ATG13A Autophagy-related protein 13a in Arabidopsis thaliana

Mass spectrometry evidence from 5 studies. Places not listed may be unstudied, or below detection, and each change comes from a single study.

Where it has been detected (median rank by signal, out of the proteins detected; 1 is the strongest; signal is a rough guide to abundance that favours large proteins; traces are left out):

  root | #3200 of 7800 (2 studies, 2500 to 3800)
  whole plant | #6000 of 10000 (1 study)

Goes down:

  nitrogen starvation vs control with nitrogen, in Arabidopsis thaliana Col-0 plants: 2.8× (n=4)

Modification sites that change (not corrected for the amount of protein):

  S337 phosphorylation (Q9SCK0): phosphite vs phosphate-starved, in Arabidopsis thaliana suspension cell cultures: 3.6× lower (n=3)
  S341 phosphorylation (Q9SCK0): phosphite vs phosphate-starved, in Arabidopsis thaliana suspension cell cultures: 3.5× lower (n=3)